**Neurospora crassa NCU08195 (arginine--tRNA ligase)**

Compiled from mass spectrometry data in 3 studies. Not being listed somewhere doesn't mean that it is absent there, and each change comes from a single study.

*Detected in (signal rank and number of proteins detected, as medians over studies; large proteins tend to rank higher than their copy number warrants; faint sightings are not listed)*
• mycelium: no. 82 of 3600 (1 study)
• cultured cells: no. 170 of 3200 (2 studies, 130 to 200)
• conidia: no. 180 of 3600 (1 study)